Dehydroxynocardamine

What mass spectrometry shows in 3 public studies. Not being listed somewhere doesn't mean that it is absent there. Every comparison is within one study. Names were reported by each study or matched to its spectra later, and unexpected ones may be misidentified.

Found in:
• cultured cells (Streptomyces sp.): 2 studies
• cultured cells (Streptomyces coelicolor): 1 study

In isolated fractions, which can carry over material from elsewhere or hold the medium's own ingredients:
• cultured cells, culture medium (Actinobacteria bacterium): 1 study
• cultured cells, culture medium (Streptomyces mirabilis): 1 study
• cultured cells, culture medium (Streptomyces sp.): 1 study